PA14_48200 Enoyl-CoA hydratase EchA19 in Pseudomonas aeruginosa

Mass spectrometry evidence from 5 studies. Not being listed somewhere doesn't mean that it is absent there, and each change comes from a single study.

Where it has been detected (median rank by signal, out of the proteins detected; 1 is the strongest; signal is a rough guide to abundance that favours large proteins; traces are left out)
* cultured cells  no. 1500 of 2700 (2 studies, 1200 to 1700)

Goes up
* Pseudomonas aeruginosa UCBPP-PA14 cells in MOPS minimal medium | nutrient-replete growth vs 48 h nitrogen starvation | 4.7-fold (n=4)
* Pseudomonas aeruginosa PA14 liquid cultures | 6 h vs 1 h of growth | 3.6-fold (n=4)
* Pseudomonas aeruginosa PA14 liquid cultures | 10 h vs 1 h of growth | 2.8-fold (n=4)

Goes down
* Pseudomonas aeruginosa PA14 cells grown in metal-replete chemically defined medium | 10 µM calprotectin vs untreated | 1.7-fold (n=5)